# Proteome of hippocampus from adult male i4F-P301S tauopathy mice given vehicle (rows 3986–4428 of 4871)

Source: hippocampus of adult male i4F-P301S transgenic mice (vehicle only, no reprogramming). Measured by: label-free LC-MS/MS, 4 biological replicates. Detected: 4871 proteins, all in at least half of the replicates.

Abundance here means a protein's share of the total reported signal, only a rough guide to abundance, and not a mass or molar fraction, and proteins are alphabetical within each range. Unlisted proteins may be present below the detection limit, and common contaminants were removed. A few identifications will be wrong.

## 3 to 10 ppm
ATP-binding cassette sub-family B member 10, mitochondrial (Abcb10); Alpha/beta hydrolase domain-containing protein 17B (Abhd17b); Actin-binding LIM protein 2 (Ablim2); Acyl-CoA-binding domain-containing protein 5 (Acbd5); Activin receptor type-1 (Acvr1); Double-stranded RNA-specific adenosine deaminase (Adar); Adhesion G protein-coupled receptor L2 (Adgrl2); Hydroxyacid-oxoacid transhydrogenase, mitochondrial (Adhfe1); Activity-dependent neuroprotector homeobox protein (Adnp); AFG1-like ATPase (Afg1l); Cytosolic carboxypeptidase 1 (Agtpbp1); AKT-interacting protein (Aktip); Dolichyl-phosphate beta-glucosyltransferase (Alg5); Ankyrin repeat domain-containing protein 49 (Ankrd49); Anoctamin-8 (Ano8); Arf-GAP with Rho-GAP domain, ANK repeat and PH domain-containing protein 1 (Arap1); ADP-ribosylation factor 2 (Arf2); Rho guanine nucleotide exchange factor 25 (Arhgef25); Rho guanine nucleotide exchange factor 4 (Arhgef4); Sarcoplasmic/endoplasmic reticulum calcium ATPase regulator ARLN (Arln); Armadillo-like helical domain-containing protein 3 (Armh3); Arylsulfatase G (Arsg); Adipocyte-related X-chromosome expressed sequence 1 (Arxes1); ATPase family AAA domain-containing protein 3A (Atad3a).
Autophagy-related protein 101 (Atg101); Atlastin-2 (Atl2); Ataxin-2-like protein (Atxn2l); Galactosylgalactosylxylosylprotein 3-beta-glucuronosyltransferase 3 (B3gat3); BAG family molecular chaperone regulator 1 (Bag1); BBSome complex member BBS2 (Bbs2); B-cell receptor-associated protein 29 (Bcap29); B-cell lymphoma/leukemia 11B (Bcl11b); Bridge-like lipid transfer protein family member 1 (Bltp1); BLOC-1-related complex subunit 7 (Borcs7); Seipin (Bscl2); Calcium/calmodulin-dependent protein kinase type II subunit delta (Camk2d); Calcium/calmodulin-dependent protein kinase II inhibitor 1 (Camk2n1); Calpain-7 (Capn7); Caskin-2 (Caskin2); Caspase-3 (Casp3); Caveolin-1 (Cav1); Caveolae-associated protein 3 (Cavin3); Coiled-coil domain-containing protein 171 (Ccdc171); PAT complex subunit CCDC47 (Ccdc47); Coiled-coil domain-containing protein 85C (Ccdc85c); Coiled-coil domain-containing protein 91 (Ccdc91); Cerebral cavernous malformations protein 2 homolog (Ccm2); H-2 class II histocompatibility antigen gamma chain (Cd74).
Hsp90 co-chaperone Cdc37-like 1 (Cdc37l1); Cyclin-dependent kinase 9 (Cdk9); Centrosomal protein of 97 kDa (Cep97); Choline dehydrogenase, mitochondrial (Chdh); Creatine kinase M-type (Ckm); C-type lectin domain family 2 member L (Clec2l); Clathrin interactor 1 (Clint1); Calmin (Clmn); C-Maf-inducing protein (Cmip); Metal transporter CNNM2 (Cnnm2); Metal transporter CNNM3 (Cnnm3); Cytochrome c oxidase assembly factor 4 homolog, mitochondrial (COA4); Collagen alpha-1(XII) chain (Col12a1); Collagen alpha-2(IV) chain (Col4a2); COMM domain-containing protein 1 (Commd1); Cytochrome c oxidase subunit 7A2-like, mitochondrial (Cox7a2l); Cytoplasmic polyadenylation element-binding protein 4 (Cpeb4); Copine-9 (Cpne9); Cleavage and polyadenylation specificity factor subunit 2 (Cpsf2); Protein CREG2 (Creg2); Casein kinase I isoform gamma-3 (Csnk1g3); Cysteine and glycine-rich protein 2 (Csrp2); Alpha-catulin (Ctnnal1); CTTNBP2 N-terminal-like protein (Cttnbp2nl).
Cytochrome b-245 chaperone 1 (Cybc1); Cysteine-rich and transmembrane domain-containing protein 1 (Cystm1); Disabled homolog 2 (Dab2); DDB1- and CUL4-associated factor 8 (Dcaf8); mRNA-decapping enzyme 1A (Dcp1a); DCN1-like protein 3 (Dcun1d3); Nucleolar RNA helicase 2 (Ddx21); ATP-dependent RNA helicase DDX42 (Ddx42); DENN domain-containing protein 11 (Dennd11); DENN domain-containing protein 4B (Dennd4b); D-glutamate cyclase, mitochondrial (Dglucy); ATP-dependent RNA helicase DHX29 (Dhx29); ATP-dependent DNA/RNA helicase DHX36 (Dhx36); Diablo IAP-binding mitochondrial protein (Diablo); Protein dispatched homolog 3 (Disp3); DnaJ homolog subfamily B member 12 (Dnajb12); DnaJ homolog subfamily B member 5 (Dnajb5); Dolichol-phosphate mannosyltransferase subunit 1 (Dpm1); D-aminoacyl-tRNA deacylase 2 (Dtd2); Dystrobrevin beta (Dtnb); tRNA-dihydrouridine(47) synthase [NAD(P)(+)]-like (Dus3l); Dual specificity protein phosphatase 15 (Dusp15); Dual specificity protein phosphatase 23 (Dusp23); Deoxyuridine 5'-triphosphate nucleotidohydrolase (Dut).
Ephrin-B1 (Efnb1); Egl nine homolog 1 (Egln1); Eukaryotic translation initiation factor 4H (Eif4h); Protein ELFN1 (Elfn1); ER membrane protein complex subunit 10 (Emc10); ER membrane protein complex subunit 3 (Emc3); Bis(5'-adenosyl)-triphosphatase enpp4 (Enpp4); Ectonucleoside triphosphate diphosphohydrolase 1 (Entpd1); Erlin-1 (Erlin1); Extended synaptotagmin-1 (Esyt1); Exocyst complex component 7 (Exoc7); Exosome complex component MTR3 (Exosc6); Junctional adhesion molecule A (F11r); Prothrombin (F2); FAS-associated factor 1 (Faf1); Protein FAM3C (Fam3c); Fibulin-1 (Fbln1); F-box only protein 42 (Fbxo42); F-BAR and double SH3 domains protein 2 (Fchsd2); Fetuin-B (Fetub); FYVE, RhoGEF and PH domain-containing protein 2 (Fgd2); Frataxin, mitochondrial (Fxn); Polypeptide N-acetylgalactosaminyltransferase 17 (Galnt17); GAS2-like protein 1 (Gas2l1).
Glutamyl-tRNA(Gln) amidotransferase subunit C, mitochondrial (Gatc); Guanylate-binding protein 6 (Gbp6); Gem-associated protein 5 (Gemin5); GDNF family receptor alpha-1 (Gfra1); GRB10-interacting GYF protein 2 (Gigyf2); ARF GTPase-activating protein GIT2 (Git2); Golgin subfamily A member 4 (Golga4); Vesicle transport protein GOT1B (Golt1b); Glutamate receptor ionotropic, delta-1 (Grid1); G-rich sequence factor 1 (Grsf1); Transcription initiation factor IIA subunit 1 (Gtf2a1); General transcription factor IIF subunit 2 (Gtf2f2); H-2 class I histocompatibility antigen, K-B alpha chain (H2-K1); Histone deacetylase 1 (Hdac1); Transcription factor HIVEP2 (Hivep2); High mobility group protein B3 (Hmgb3); Non-histone chromosomal protein HMG-17 (Hmgn2); Heterochromatin protein 1-binding protein 3 (Hp1bp3); Islet cell autoantigen 1-like protein (Ica1l); Interferon-induced 35 kDa protein homolog (Ifi35); Insulin-like growth factor 1 receptor (Igf1r); Inositol hexakisphosphate kinase 1 (Ip6k1); Integrin alpha-X (Itgax); Inter-alpha-trypsin inhibitor heavy chain H1 (Itih1).
Protein jagunal homolog 1 (Jagn1); Junction-mediating and -regulatory protein (Jmy); Josephin-2 (Josd2); Junctophilin-4 (Jph4); Kalirin (Kalrn); KN motif and ankyrin repeat domain-containing protein 4 (Kank4); Potassium voltage-gated channel subfamily B member 1 (Kcnb1); Kv channel-interacting protein 4 (Kcnip4); Inward rectifier potassium channel 13 (Kcnj13); G protein-activated inward rectifier potassium channel 2 (Kcnj6); Calcium-activated potassium channel subunit alpha-1 (Kcnma1); BTB/POZ domain-containing protein KCTD6 (Kctd6); 3-ketodihydrosphingosine reductase (Kdsr); Kelch-like ECH-associated protein 1 (Keap1); Kinesin-like protein KIF3C (Kif3c); KICSTOR complex protein kaptin (Kptn); Protein KTI12 homolog (Kti12); KxDL motif-containing protein 1 (Kxd1); EKC/KEOPS complex subunit Lage3 (Lage3); Ragulator complex protein LAMTOR3 (Lamtor3); Probable D-lactate dehydrogenase, mitochondrial (Ldhd); LIM domain kinase 1 (Limk1); G-protein coupled receptor-associated protein LMBRD2 (Lmbrd2); Lysophospholipid acyltransferase 5 (Lpcat3).
Leucine-rich repeat and calponin homology domain-containing protein 1 (Lrch1); Leucine-rich repeat and calponin homology domain-containing protein 2 (Lrch2); Leucine-rich repeat and fibronectin type III domain-containing protein 1 (Lrfn1); Membrane-associated guanylate kinase, WW and PDZ domain-containing protein 3 (Magi3); Lysosomal alpha-mannosidase (Man2b1); C-Jun-amino-terminal kinase-interacting protein 1 (Mapk8ip1); Methyl-CpG-binding domain protein 2 (Mbd2); Methyl-CpG-binding domain protein 3 (Mbd3); MTOR-associated protein MEAK7 (Meak7); Myocyte-specific enhancer factor 2D (Mef2d); E3 ubiquitin-protein ligase MIB2 (Mib2); Mid1-interacting protein 1 (Mid1ip1); Multiple inositol polyphosphate phosphatase 1 (Minpp1); Metallophosphoesterase domain-containing protein 1 (Mpped1); Large ribosomal subunit protein uL11m (Mrpl11); Large ribosomal subunit protein uL15m (Mrpl15); Large ribosomal subunit protein uL24m (Mrpl24); Large ribosomal subunit protein uL29m (Mrpl47); Small ribosomal subunit protein uS17m (Mrps17); Large ribosomal subunit protein mL66 (Mrps18a); Small ribosomal subunit protein mS40 (Mrps18b); Metallothionein-2 (Mt2); Metastasis-associated protein MTA1 (Mta1); Transcription termination factor 2, mitochondrial (Mterf2).
E3 ubiquitin-protein ligase MYCBP2 (Mycbp2); Myosin light chain kinase, smooth muscle (Mylk); Merlin (Nf2); Peptide-N(4)-(N-acetyl-beta-glucosaminyl)asparagine amidase (Ngly1); Carboxyl-terminal PDZ ligand of neuronal nitric oxide synthase protein (Nos1ap); Neuronal pentraxin-2 (Nptx2); Glucocorticoid receptor (Nr3c1); Neuronal vesicle trafficking-associated protein 2 (Nsg2); Netrin-G1 (Ntng1); Netrin-G2 (Ntng2); Cytosolic Fe-S cluster assembly factor NUBP1 (Nubp1); Iron-sulfur cluster transfer protein NUBPL (Nubpl); Uridine diphosphate glucose pyrophosphatase NUDT14 (Nudt14); 8-oxo-dGDP phosphatase NUDT18 (Nudt18); Nuclear pore membrane glycoprotein 210 (Nup210); Inositol polyphosphate 5-phosphatase OCRL (Ocrl); Protein odr-4 homolog (Odr4); Opioid growth factor receptor-like protein 1 (Ogfrl1); UDP-N-acetylglucosamine--peptide N-acetylglucosaminyltransferase 110 kDa subunit (Ogt); Oligophrenin-1 (Ophn1); OTU domain-containing protein 4 (Otud4); OTU domain-containing protein 7A (Otud7a); P2X purinoceptor 7 (P2rx7); RNA polymerase II-associated factor 1 homolog (Paf1).
Phosphoprotein associated with glycosphingolipid-enriched microdomains 1 (Pag1); Paladin (Pald1); Mitochondrial import inner membrane translocase subunit TIM16 (Pam16); Pantothenate kinase 2, mitochondrial (Pank2); Poly [ADP-ribose] polymerase 1 (Parp1); Protein mono-ADP-ribosyltransferase PARP12 (Parp12); Protein mono-ADP-ribosyltransferase PARP3 (Parp3); Pericentriolar material 1 protein (Pcm1); Proliferating cell nuclear antigen (Pcna); cAMP and cAMP-inhibited cGMP 3',5'-cyclic phosphodiesterase 10A (Pde10a); Dual specificity calcium/calmodulin-dependent 3',5'-cyclic nucleotide phosphodiesterase 1B (Pde1b); cGMP-dependent 3',5'-cyclic phosphodiesterase (Pde2a); 3',5'-cyclic-AMP phosphodiesterase 4A (Pde4a); PDZ and LIM domain protein 3 (Pdlim3); PDZ domain-containing protein 11 (Pdzd11); Protein pelota homolog (Pelo); Proline-, glutamic acid- and leucine-rich protein 1 (Pelp1); Proenkephalin-A (Penk); Phosphorylase b kinase regulatory subunit alpha, skeletal muscle isoform (Phka1); Pleckstrin homology-like domain family A member 3 (Phlda3); Pleckstrin homology domain-containing family A member 2 (Plekha2); Perilipin-4 (Plin4); Pleiotropic regulator 1 (Plrg1); N-fatty-acyl-amino acid synthase/hydrolase PM20D1 (Pm20d1).
Podocalyxin-like protein 2 (Podxl2); GDP-fucose protein O-fucosyltransferase 2 (Pofut2); DNA-directed RNA polymerase II subunit RPB3 (Polr2c); Protein-serine O-palmitoleoyltransferase porcupine (Porcn); Peptidyl-prolyl cis-trans isomerase-like 4 (Ppil4); Protein phosphatase 1 regulatory subunit 3F (Ppp1r3f); Serine/threonine-protein phosphatase 2A 65 kDa regulatory subunit A beta isoform (Ppp2r1b); Serine/threonine-protein phosphatase 2B catalytic subunit gamma isoform (Ppp3cc); Serine/threonine-protein phosphatase 4 catalytic subunit (Ppp4c); Serine/threonine-protein phosphatase 4 regulatory subunit 2 (Ppp4r2); Serine/threonine-protein phosphatase 6 regulatory subunit 3 (Ppp6r3); 5'-AMP-activated protein kinase subunit beta-2 (Prkab2); 5'-AMP-activated protein kinase subunit gamma-2 (Prkag2); Tyrosine-protein phosphatase non-receptor type 5 (Ptpn5); Tyrosine-protein phosphatase non-receptor type 6 (Ptpn6); Splicing factor C9orf78 homolog (Q3TQI7); Transcriptional regulator QRICH1 (Qrich1); Queuine tRNA-ribosyltransferase catalytic subunit 1 (Qtrt1); Ras-related protein Rab-26 (Rab26); Ras-related protein Rab-28 (Rab28); Rap1 GTPase-activating protein 1 (Rap1gap); Ras-related protein Rap-2c (Rap2c); Ribonucleoprotein PTB-binding 1 (Raver1); Retinol-binding protein 4 (Rbp4).
Reticulophagy regulator 3 (Retreg3); Raftlin (Rftn1); Relaxin-3 (Rln3); RING finger protein 112 (Rnf112); E3 ubiquitin-protein ligase RNF31 (Rnf31); Ribose-5-phosphate isomerase (Rpia); Regulation of nuclear pre-mRNA domain-containing protein 1B (Rprd1b); Protein S100-A10 (S100a10); Protein SAAL1 (Saal1); Sacsin (Sacs); SR-related and CTD-associated factor 8 (Scaf8); Secretory carrier-associated membrane protein 2 (Scamp2); SEC14-like protein 1 (Sec14l1); Protein transport protein Sec24A (Sec24a); Protein transport protein Sec61 subunit alpha isoform 2 (Sec61a2); Translocation protein SEC63 homolog (Sec63); Pigment epithelium-derived factor (Serpinf1); Seizure protein 6 (Sez6); SID1 transmembrane family member 1 (Sidt1); NAD-dependent protein deacetylase sirtuin-3 (Sirt3); Solute carrier family 12 member 6 (Slc12a6); Excitatory amino acid transporter 3 (Slc1a1); Excitatory amino acid transporter 4 (Slc1a6); Sodium-dependent phosphate transporter 2 (Slc20a2).
Solute carrier family 22 member 23 (Slc22a23); Mitochondrial adenyl nucleotide antiporter SLC25A25 (Slc25a25); Anion exchange protein 2 (Slc4a2); Anion exchange protein 3 (Slc4a3); Sodium-dependent serotonin transporter (Slc6a4); Probable RNA polymerase II nuclear localization protein SLC7A6OS (Slc7a6os); Sodium/hydrogen exchanger 1 (Slc9a1); Sodium/hydrogen exchanger 7 (Slc9a7); Slit homolog 1 protein (Slit1); Nonsense-mediated mRNA decay factor SMG9 (Smg9); Sphingomyelin phosphodiesterase 4 (Smpd4); U2 small nuclear ribonucleoprotein B'' (Snrpb2); Snurportin-1 (Snupn); Protein SON (Son); Sperm-associated antigen 7 (Spag7); Maspardin (Spg21); SLIT-ROBO Rho GTPase-activating protein 1 (Srgap1); RNA polymerase II subunit A C-terminal domain phosphatase SSU72 (Ssu72); StAR-related lipid transfer protein 5 (Stard5); CST complex subunit STN1 (Stn1); Stonin-2 (Ston2); Small ubiquitin-related modifier 2 (Sumo2); Transcription elongation factor SPT5 (Supt5h); Tyrosine-protein kinase SYK (Syk).
Synemin (Synm); Serine/threonine-protein kinase TAO3 (Taok3); Deoxyribonuclease TATDN1 (Tatdn1); Testis development-related protein (Tdrp); Testis-expressed protein 264 homolog (Tex264); Transforming growth factor beta-1-induced transcript 1 protein (Tgfb1i1); Transforming growth factor-beta receptor-associated protein 1 (Tgfbrap1); Cytotoxic granule associated RNA binding protein TIA1 (Tia1); Mitochondrial import inner membrane translocase subunit Tim23 (Timm23); Complex I assembly factor TIMMDC1, mitochondrial (Timmdc1); TLE family member 5 (Tle5); DNA topoisomerase 1 (Top1); TOX high mobility group box family member 4 (Tox4); Apoptosis-stimulating of p53 protein 2 (Tp53bp2); E3 ubiquitin-protein ligase TRIM56 (Trim56); E3 ubiquitin-protein ligase TRIP12 (Trip12); TSC22 domain family protein 1 (Tsc22d1); Tetratricopeptide repeat protein 5 (Ttc5); Tubulin--tyrosine ligase (Ttl); Tubulin gamma-1 chain (Tubg1); Alpha-taxilin (Txlna); Ubiquitin-associated protein 2 (Ubap2); Ubiquitin-conjugating enzyme E2 A (Ube2a); Ubiquitin-protein ligase E3B (Ube3b).
E3 ubiquitin-protein ligase UBR2 (Ubr2); UBX domain-containing protein 2B (Ubxn2b); UBX domain-containing protein 7 (Ubxn7); Uridine-cytidine kinase 1 (Uck1); Netrin receptor UNC5A (Unc5a); Vesicle-associated membrane protein 8 (Vamp8); Valine--tRNA ligase, mitochondrial (Vars2); Vacuolar protein sorting-associated protein 8 homolog (Vps8); tRNA (34-2'-O)-methyltransferase regulator WDR6 (Wdr6); Serine/threonine-protein kinase WNK2 (Wnk2); NEDD4-like E3 ubiquitin-protein ligase WWP1 (Wwp1); Exportin-7 (Xpo7); Protein yippee-like 5 (Ypel5); 3'-5' RNA helicase YTHDC2 (Ythdc2); Zinc finger and BTB domain-containing protein 20 (Zbtb20); Zinc finger CCCH-type antiviral protein 1 (Zc3hav1); Protein ZNF365 (Znf365); Zinc finger Ran-binding domain-containing protein 2 (Zranb2).

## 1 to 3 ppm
Gamma-adducin (Add3); Angiotensinogen (Agt); Ankyrin repeat domain-containing protein 46 (Ankrd46); Ankyrin repeat domain-containing protein 63 (Ankrd63); Apolipoprotein C-III (Apoc3); E3 ubiquitin-protein ligase ARIH2 (Arih2); Arrestin-C (Arr3); Beta-1,4-glucuronyltransferase 1 (B4gat1); Beta-secretase 1 (Bace1); Cytosolic arginine sensor for mTORC1 subunit 2 (Castor2); Cyclin-dependent kinase 2-associated protein 1 (Cdk2ap1); Atypical kinase COQ8B, mitochondrial (Coq8b); Cytokine receptor-like factor 3 (Crlf3); Cold shock domain-containing protein C2 (Csdc2); CUB and sushi domain-containing protein 1 (Csmd1).
Cytohesin-4 (Cyth4); Death-associated protein kinase 3 (Dapk3); Decorin (Dcn); 2-(3-amino-3-carboxypropyl)histidine synthase subunit 2 (Dph2); Eukaryotic translation initiation factor 1A (Eif1a); Eukaryotic translation initiation factor 2 subunit 3, Y-linked (Eif2s3y); Elongator complex protein 6 (Elp6); ER membrane protein complex subunit 6 (Emc6); Ethanolamine-phosphate phospho-lyase (Etnppl); Protein FAM168A (Fam168a); F-box only protein 4 (Fbxo4); Fibroblast growth factor receptor 1 (Fgfr1); FERM and PDZ domain-containing protein 4 (Frmpd4); Growth arrest-specific protein 7 (Gas7); Protein Aster-B (Gramd1b).
Insulin-like growth factor-binding protein 5 (Igfbp5); Interleukin-18 (Il18); Protein IWS1 homolog (Iws1); Kinase non-catalytic C-lobe domain-containing protein 1 (Kndc1); Leucine-rich repeat and fibronectin type-III domain-containing protein 2 (Lrfn2); U6 snRNA-associated Sm-like protein LSm5 (Lsm5); E3 ubiquitin-protein ligase MGRN1 (Mgrn1); MORF4 family-associated protein 1 (Mrfap1); Large ribosomal subunit protein mL55 (Mrpl55); Musculoskeletal embryonic nuclear protein 1 (Mustn1); Serine/threonine-protein kinase Nek6 (Nek6); Neuropilin and tolloid-like protein 1 (Neto1); Nuclear factor 1 B-type (Nfib); N-myc-interactor (Nmi); Nucleolar protein 16 (Nop16).
Nuclear pore complex protein Nup107 (Nup107); Nucleoporin Nup37 (Nup37); Oxidoreductase NAD-binding domain-containing protein 1 (Oxnad1); PRKC apoptosis WT1 regulator protein (Pawr); Neuroendocrine convertase 1 (Pcsk1); Peroxisomal trans-2-enoyl-CoA reductase (Pecr); Phosphatase and actin regulator 4 (Phactr4); Phosphatidylinositol 4,5-bisphosphate 3-kinase catalytic subunit alpha isoform (Pik3ca); Phospholipase D2 (Pld2); Probable thioesterase PNKD (Pnkd); Prepronociceptin (Pnoc); Phosphopantothenoylcysteine decarboxylase (Ppcdc); Protein phosphatase 1L (Ppm1l); Protein kinase C iota type (Prkci); Tyrosine-protein phosphatase non-receptor type 12 (Ptpn12).
RNA-binding protein 39 (Rbm39); Reticulophagy regulator 2 (Retreg2); Protein S100-A11 (S100a11); Thialysine N-epsilon-acetyltransferase (Sat2); Serine hydrolase-like protein (Serhl); Serine incorporator 1 (Serinc1); Alpha-2-antiplasmin (Serpinf2); Protein shisa-9 (Shisa9); Signal-induced proliferation-associated 1-like protein 1 (Sipa1l1); Mitochondrial basic amino acids transporter (Slc25a29); Survival of motor neuron-related-splicing factor 30 (Smndc1); Extracellular superoxide dismutase [Cu-Zn] (Sod3); Sprouty-related, EVH1 domain-containing protein 1 (Spred1); E3 ubiquitin-protein ligase synoviolin (Syvn1); F-box-like/WD repeat-containing protein TBL1XR1 (Tbl1xr1).
Telomeric repeat-binding factor 2-interacting protein 1 (Terf2ip); THO complex subunit 7 homolog (Thoc7); Metalloproteinase inhibitor 2 (Timp2); Translation machinery-associated protein 7 (Tma7); Tetraspanin-9 (Tspan9); U5 small nuclear ribonucleoprotein TSSC4 (Tssc4); Ubiquinol-cytochrome-c reductase complex assembly factor 3 (Uqcc3); Ubiquitin carboxyl-terminal hydrolase 20 (Usp20); Syndetin (Vps50); Tryptophan--tRNA ligase, mitochondrial (Wars2); GATOR2 complex protein WDR24 (Wdr24); WD repeat-containing protein 41 (Wdr41); Palmitoyltransferase ZDHHC5 (Zdhhc5); AN1-type zinc finger protein 6 (Zfand6).